**alpha-Man-IIa, Alpha-mannosidase 2, Drosophila melanogaster**

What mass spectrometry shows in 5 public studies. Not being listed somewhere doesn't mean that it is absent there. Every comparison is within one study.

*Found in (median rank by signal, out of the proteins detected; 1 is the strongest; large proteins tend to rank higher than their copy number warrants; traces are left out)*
testis; rank 1900 of 5700 (1 study)
S2R+ cells; rank 2100 of 4200 (1 study)
prepupa; rank 4200 of 6900 (1 study)

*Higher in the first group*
indirect flight muscles of adult Drosophila melanogaster | salm knockdown vs wild type | 1.7-fold (n=2)

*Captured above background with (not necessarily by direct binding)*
streptavidin pull-downs of biotinylated proteins from Drosophila S2 cells | dSTING-MiniTurbo pull-down vs EGFP control | quantified only in STING (n=6)